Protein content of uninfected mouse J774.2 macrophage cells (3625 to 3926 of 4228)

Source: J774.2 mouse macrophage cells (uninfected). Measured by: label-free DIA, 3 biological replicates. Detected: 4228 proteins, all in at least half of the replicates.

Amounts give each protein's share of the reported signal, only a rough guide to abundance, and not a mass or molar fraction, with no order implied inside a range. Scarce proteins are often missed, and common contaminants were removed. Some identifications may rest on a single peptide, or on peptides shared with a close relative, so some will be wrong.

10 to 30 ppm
- Mitochondrial potassium channel ATP-binding subunit (Abcb8)
- Acyl-coenzyme A thioesterase 8 (Acot8)
- Acylphosphatase-1 (Acyp1)
- Activator of 90 kDa heat shock protein ATPase homolog 2 (Ahsa2)
- Anaphase-promoting complex subunit 4 (Anapc4)
- Anoctamin-6 (Ano6)
- Apoptotic protease-activating factor 1 (Apaf1)
- DNA dC->dU-editing enzyme APOBEC-3 (Apobec3)
- Rho GTPase-activating protein 12 (Arhgap12)
- Actin-related protein 2/3 complex subunit 1A (Arpc1a)
- Activating signal cointegrator 1 complex subunit 1 (Ascc1)
- Histone chaperone ASF1A (Asf1a)
- Arginyl-tRNA--protein transferase 1 (Ate1)
- Ubiquitin-like protein ATG12 (Atg12)
- Sodium/potassium-transporting ATPase subunit alpha-3 (Atp1a3)
- V-type proton ATPase 116 kDa subunit a 1 (Atp6v0a1)
- BAG family molecular chaperone regulator 2 (Bag2)
- BAG family molecular chaperone regulator 5 (Bag5)
- Cyclin-A2 (Ccna2)
- CD82 antigen (Cd82)
- Cell division cycle protein 27 homolog (Cdc27)
- Cyclin-dependent kinase inhibitor 1B (Cdkn1b)
- Centrin-2 (Cetn2)
- Rab proteins geranylgeranyltransferase component A 1 (Chm)
- CLIP-associating protein 1 (Clasp1)
- C-type lectin domain family 4 member E (Clec4e)
- Dual specificity protein kinase CLK3 (Clk3)
- CCR4-NOT transcription complex subunit 10 (Cnot10)
- Conserved oligomeric Golgi complex subunit 2 (Cog2)
- Conserved oligomeric Golgi complex subunit 4 (Cog4)
- Conserved oligomeric Golgi complex subunit 8 (Cog8)
- COMM domain-containing protein 8 (Commd8)
- Carnitine O-palmitoyltransferase 2, mitochondrial (Cpt2)
- ATP-dependent RNA helicase DHX33 (Dhx33)
- DIS3-like exonuclease 2 (Dis3l2)
- Dedicator of cytokinesis protein 11 (Dock11)
- 2-(3-amino-3-carboxypropyl)histidine synthase subunit 2 (Dph2)
- Diphthine--ammonia ligase (Dph6)
- Delta(3,5)-Delta(2,4)-dienoyl-CoA isomerase, mitochondrial (Ech1)
- EARP and GARP complex-interacting protein 1 (Eipr1)
- ETS-related transcription factor Elf-1 (Elf1)
- Engulfment and cell motility protein 2 (Elmo2)
- EGF domain-specific O-linked N-acetylglucosamine transferase (Eogt)
- ERO1-like protein beta (Ero1b)
- Extended synaptotagmin-2 (Esyt2)
- Exocyst complex component 2 (Exoc2)
- Exocyst complex component 3 (Exoc3)
- FAS-associated death domain protein (Fadd)
- Protein FAM118A (Fam118a)
- Fanconi anemia group I protein homolog (Fanci)
- rRNA-processing protein FCF1 homolog (Fcf1)
- Protein fem-1 homolog B (Fem1b)
- Polyphosphoinositide phosphatase (Fig4)
- Ketosamine-3-kinase (Fn3krp)
- Fos-related antigen 2 (Fosl2)
- Forkhead box protein P1 (Foxp1)
- Alpha-ketoglutarate-dependent dioxygenase FTO (Fto)
- Gem-associated protein 6 (Gemin6)
- G patch domain-containing protein 4 (Gpatch4)
- General transcription factor IIE subunit 2 (Gtf2e2)
- General transcription factor 3C polypeptide 2 (Gtf3c2)
- Histidine--tRNA ligase, mitochondrial (Hars2)
- Protein deacetylase HDAC6 (Hdac6)
- HEAT repeat-containing protein 5B (Heatr5b)
- 3'-5' exoribonuclease HELZ2 (Helz2)
- Huntingtin (Htt)
- Integrator complex subunit 12 (Ints12)
- Integrator complex subunit 9 (Ints9)
- Importin-11 (Ipo11)
- Integral membrane protein 2C (Itm2c)
- Transcription factor JunB (Junb)
- Kinesin-like protein KIF22 (Kif22)
- Kinesin-like protein KIF23 (Kif23)
- Inner nuclear membrane protein Man1 (Lemd3)
- Galectin-9 (Lgals9)
- Protein LLP homolog (Llph)
- Leucine-rich repeat and calponin homology domain-containing protein 1 (Lrch1)
- MAU2 chromatid cohesion factor homolog (Mau2)
- Mediator of RNA polymerase II transcription subunit 15 (Med15)
- Mediator of RNA polymerase II transcription subunit 22 (Med22)
- Meteorin-like protein (Metrnl)
- Ubiquitin carboxyl-terminal hydrolase MINDY-3 (Mindy3)
- DNA mismatch repair protein Mlh1 (Mlh1)
- Protein AF1q (Mllt11)
- Large ribosomal subunit protein mL38 (Mrpl38)
- Large ribosomal subunit protein uL4m (Mrpl4)
- Large ribosomal subunit protein mL51 (Mrpl51)
- Small ribosomal subunit protein uS15m (Mrps15)
- Small ribosomal subunit protein bS16m (Mrps16)
- Large ribosomal subunit protein mL65 (Mrps30)
- Metastasis-associated protein MTA1 (Mta1)
- Unconventional myosin-X (Myo10)
- NAD kinase 2, mitochondrial (Nadk2)
- N-acetylglucosamine-1-phosphodiester alpha-N-acetylglucosaminidase (Nagpa)
- Condensin-2 complex subunit D3 (Ncapd3)
- Nuclear receptor coactivator 3 (Ncoa3)
- NADH dehydrogenase [ubiquinone] flavoprotein 3, mitochondrial (Ndufv3)
- NFATC2-interacting protein (Nfatc2ip)
- Cytosolic 5'-nucleotidase 3A (Nt5c3a)
- ADP-ribose pyrophosphatase, mitochondrial (Nudt9)
- 2'-5'-oligoadenylate synthase-like protein 2 (Oasl2)
- ORM1-like protein 3 (Ormdl3)
- Protein OS-9 (Os9)
- Oxysterol-binding protein-related protein 9 (Osbpl9)
- OTU domain-containing protein 7B (Otud7b)
- Protein mono-ADP-ribosyltransferase PARP4 (Parp4)
- Beta-parvin (Parvb)
- PCI domain-containing protein 2 (Pcid2)
- [Pyruvate dehydrogenase (acetyl-transferring)] kinase isozyme 3, mitochondrial (Pdk3)
- PDZ and LIM domain protein 2 (Pdlim2)
- 6-phosphofructo-2-kinase/fructose-2,6-bisphosphatase 4 (Pfkfb4)
- ATP-dependent 6-phosphofructokinase, muscle type (Pfkm)
- Serine/threonine-protein phosphatase PGAM5, mitochondrial (Pgam5)
- PHD finger protein 11 (Phf11)
- GPI-anchor transamidase component PIGU (Pigu)
- Protein PML (Pml)
- Protein O-glucosyltransferase 3 (Poglut3)
- Retrovirus-related Pol polyprotein (Pol)
- DNA-directed RNA polymerase I subunit RPA49 (Polr1e)
- DNA-directed RNA polymerase I subunit RPA34 (Polr1g)
- POU domain, class 2, transcription factor 1 (Pou2f1/Pou2f3/Pou2f2)
- Liprin-beta-2 (Ppfibp2)
- Serine/threonine-protein phosphatase 1 regulatory subunit 10 (Ppp1r10)
- Protein phosphatase 1 regulatory subunit 21 (Ppp1r21)
- Neurabin-2 (Ppp1r9b)
- Serine/threonine-protein phosphatase 4 regulatory subunit 3B (Ppp4r3b)
- Exopolyphosphatase PRUNE1 (Prune1)
- Protein prune homolog 2 (Prune2)
- Prostaglandin reductase 2 (Ptgr2)
- Protein tyrosine phosphatase type IVA 2 (Ptp4a2)
- Tyrosine-protein phosphatase non-receptor type 23 (Ptpn23)
- Pseudouridylate synthase 1 homolog (Pus1)
- Guanine nucleotide exchange factor for Rab-3A (Rab3il1)
- Probable arginine--tRNA ligase, mitochondrial (Rars2)
- Ras GTPase-activating protein 4 (Rasa4)
- Ras association domain-containing protein 2 (Rassf2)
- Raftlin (Rftn1)
- Regulator of G-protein signaling 1 (Rgs1)
- Regulator of microtubule dynamics protein 2 (Rmdn2)
- Ribonuclease T2-A (Rnaset2a/Rnaset2b)
- Pseudouridylate synthase RPUSD2 (Rpusd2)
- Protein SAAL1 (Saal1)
- SAM and SH3 domain-containing protein 1 (Sash1)
- Semaphorin-4D (Sema4d)
- SEC14 domain and spectrin repeat-containing protein 1 (Sestd1)
- Histone-lysine N-methyltransferase SETD1A (Setd1a)
- Suppressor of IKBKE 1 (Sike1)
- NAD-dependent protein deacetylase sirtuin-1 (Sirt1)
- Solute carrier family 23 member 2 (Slc23a2)
- Zinc transporter SLC39A7 (Slc39a7)
- Large neutral amino acids transporter small subunit 4 (Slc43a2)
- Y+L amino acid transporter 2 (Slc7a6)
- SAFB-like transcription modulator (Sltm)
- Stromal membrane-associated protein 2 (Smap2)
- Sorting nexin-15 (Snx15)
- Sorting nexin-24 (Snx24)
- Sorting nexin-8 (Snx8)
- Transcription factor Sp3 (Sp3)
- Spastin (Spast)
- Protein Spindly (Spdl1)
- Double-stranded RNA-binding protein Staufen homolog 1 (Stau1)
- STING ER exit protein (Steep1)
- ATP-dependent RNA helicase SUPV3L1, mitochondrial (Supv3l1)
- Pre-mRNA-splicing factor SYF2 (Syf2)
- TRAF family member-associated NF-kappa-B activator (Tank)
- Tax1-binding protein 1 homolog (Tax1bp1)
- Transforming growth factor beta regulator 1 (Tbrg1)
- Transcription factor E3 (Tfe3)
- Protein timeless homolog (Timeless)
- Transmembrane 9 superfamily member 1 (Tm9sf1)
- Transmembrane protein 209 (Tmem209)
- Tumor necrosis factor alpha-induced protein 8 (Tnfaip8)
- TRAF3-interacting JNK-activating modulator (Traf3ip3)
- TRAF-type zinc finger domain-containing protein 1 (Trafd1)
- Triggering receptor expressed on myeloid cells 2 (Trem2)
- tRNA methyltransferase 10 homolog C (Trmt10c)
- tRNA-splicing endonuclease subunit Sen54 (Tsen54)
- UDP-N-acetylhexosamine pyrophosphorylase (Uap1)
- Ubiquitin-conjugating enzyme E2 G2 (Ube2g2)
- Ubiquitin-conjugating enzyme E2 J1 (Ube2j1)
- UBX domain-containing protein 6 (Ubxn6)
- UBX domain-containing protein 7 (Ubxn7)
- Ubiquitin-related modifier 1 (Urm1)
- Uroporphyrinogen-III synthase (Uros)
- Ubiquitin carboxyl-terminal hydrolase 25 (Usp25)
- WW domain-binding protein 4 (Wbp4)
- WD repeat and FYVE domain-containing protein 2 (Wdfy2)
- pre-mRNA 3' end processing protein WDR33 (Wdr33)
- WD repeat-containing protein 75 (Wdr75)
- WD repeat-containing protein 76 (Wdr76)
- Exportin-7 (Xpo7)
- Protein YIPF5 (Yipf5)
- mRNA decay activator protein ZFP36L2 (Zfp36l2)

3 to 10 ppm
- Actin-related protein 5 (Actr5)
- Serine/threonine-protein phosphatase 6 regulatory ankyrin repeat subunit C (Ankrd52)
- Anoctamin-10 (Ano10)
- MICOS complex subunit Mic26 (Apoo)
- Damage-control phosphatase ARMT1 (Armt1)
- Autophagy-related protein 2 homolog A (Atg2a)
- Biorientation of chromosomes in cell division protein 1-like 1 (Bod1l)
- Caspase-2 (Casp2)
- E3 ubiquitin-protein ligase Hakai (Cbll1)
- Coiled-coil domain-containing protein 90B, mitochondrial (Ccdc90b)
- Vacuolar fusion protein CCZ1 homolog (Ccz1)
- CDK5 regulatory subunit-associated protein 3 (Cdk5rap3)
- Centrosomal protein of 131 kDa (Cep131)
- Cilia- and flagella-associated protein 36 (Cfap36)
- Carboxypeptidase Q (Cpq)
- Death domain-containing protein CRADD (Cradd)
- Quinone oxidoreductase (Cryz)
- CUE domain-containing protein 2 (Cuedc2)
- Protein diaphanous homolog 2 (Diaph2)
- Diphthine methyltransferase (Dph7)
- D-aminoacyl-tRNA deacylase 1 (Dtd1)
- Histone-lysine N-methyltransferase EHMT1 (Ehmt1)
- Eukaryotic translation initiation factor 4E-binding protein 2 (Eif4ebp2)
- Elongator complex protein 4 (Elp4)
- Elongator complex protein 5 (Elp5)
- Endoplasmic reticulum metallopeptidase 1 (Ermp1)
- Exocyst complex component 1 (Exoc1)
- Fas apoptotic inhibitory molecule 1 (Faim)
- Fanconi anemia group D2 protein homolog (Fancd2)
- F-box/WD repeat-containing protein 11 (Fbxw11)
- UDP-glucose 4-epimerase (Gale)
- Guanylate-binding protein 3 (Gbp3)
- GTP cyclohydrolase 1 (Gch1)
- Golgi phosphoprotein 3-like (Golph3l)
- Golgi SNAP receptor complex member 2 (Gosr2)
- Interferon-induced very large GTPase 1 (Gvin1)
- HAUS augmin-like complex subunit 1 (Haus1)
- HAUS augmin-like complex subunit 7 (Haus7)
- HAUS augmin-like complex subunit 8 (Haus8)
- E3 ubiquitin-protein ligase HECTD1 (Hectd1)
- Probable E3 ubiquitin-protein ligase HERC4 (Herc4)
- BLOC-2 complex member HPS5 (Hps5)
- Integrator complex subunit 1 (Ints1)
- E3 ubiquitin-protein ligase Itchy (Itch)
- Transcription factor JunD (Jund)
- Uncharacterized protein KIAA0513 (Kiaa0513)
- Kinectin (Ktn1)
- Lipid droplet-associated hydrolase (Ldah)
- Lysosomal cobalamin transport escort protein LMBD1 (Lmbrd1)
- Mitotic spindle assembly checkpoint protein MAD1 (Mad1l1)
- MAP kinase-activated protein kinase 3 (Mapkapk3)
- Magnesium-dependent phosphatase 1 (Mdp1)
- Mediator of RNA polymerase II transcription subunit 29 (Med29)
- Small ribosomal subunit protein uS11m (Mrps11)
- H/ACA ribonucleoprotein complex non-core subunit NAF1 (Naf1)
- Nuclear distribution protein nudE homolog 1 (Nde1/Ndel1)
- Ninjurin-1 (Ninj1)
- NACHT, LRR and PYD domains-containing protein 3 (Nlrp3)
- NPC intracellular cholesterol transporter 1 (Npc1)
- Neuropilin-2 (Nrp2)
- Oxysterol-binding protein-related protein 3 (Osbpl3)
- Pantothenate kinase 3 (Pank3)
- Protein mono-ADP-ribosyltransferase PARP3 (Parp3)
- Protein PAT1 homolog 1 (Patl1)
- 3-phosphoinositide-dependent protein kinase 1 (Pdpk1)
- Phosphatidylinositol 3-kinase regulatory subunit alpha (Pik3r1)
- Paired immunoglobulin-like type 2 receptor alpha (Pilra)
- Perilipin-2 (Plin2)
- DNA-directed RNA polymerase I subunit RPA2 (Polr1b)
- DNA-directed RNA polymerase II subunit RPB4 (Polr2d)
- DNA-directed RNA polymerase III subunit RPC3 (Polr3c)
- Pre-mRNA-splicing factor 18 (Prpf18)
- Tyrosine-protein phosphatase non-receptor type 9 (Ptpn9)
- UPF0488 protein C8orf33 homolog (Q3U6N9)
- DNA repair protein RAD51 homolog 1 (Rad51)
- Retinoblastoma-like protein 1 (Rbl1)
- Proto-oncogene c-Rel (Rel)
- Regulator of G-protein signaling 3 (Rgs3)
- Retinoic acid receptor RXR-alpha (Rxra/Rxrb/Rxrg)
- Protein SCO1 homolog, mitochondrial (Sco1)
- Leucine-rich repeat protein SHOC-2 (Shoc2)
- SLAIN motif-containing protein 2 (Slain2)
- Natural resistance-associated macrophage protein 2 (Slc11a2)
- Pre-mRNA-splicing factor SLU7 (Slu7)
- Nonsense-mediated mRNA decay factor SMG8 (Smg8)
- Beta-2-syntrophin (Sntb2)
- Cohesin subunit SA-1 (Stag1)
- Syntaxin-16 (Stx16)
- SURP and G-patch domain-containing protein 1 (Sugp1)
- Phosphatidate cytidylyltransferase, mitochondrial (Tamm41)
- Tudor domain-containing protein 7 (Tdrd7)
- Transcription factor EB (Tfeb)
- Mitochondrial import inner membrane translocase subunit Tim10 B (Timm10b)
- Prosalusin (Tor2a)
- Cdc42-interacting protein 4 (Trip10)
- tRNA:m(4)X modification enzyme TRM13 homolog (Trmt13)
- Tetratricopeptide repeat protein 9C (Ttc9c)
- Dual specificity protein kinase TTK (Ttk)
- Speckle targeted PIP5K1A-regulated poly(A) polymerase (Tut1)
- Ubiquitin-like protein 7 (Ubl7)
- E3 ubiquitin-protein ligase UBR3 (Ubr3)
- E3 ubiquitin-protein ligase UBR5 (Ubr5)
- Ubiquinol-cytochrome c reductase complex assembly factor 2 (Uqcc2)
- Protein virilizer homolog (Virma)
- YTH domain-containing protein 1 (Ythdc1)
- Zinc finger CCCH domain-containing protein 14 (Zc3h14)
- Zinc finger protein-like 1 (Zfpl1)
- Zinc finger matrin-type protein 2 (Zmat2)
- Zinc finger protein 512 (Znf512)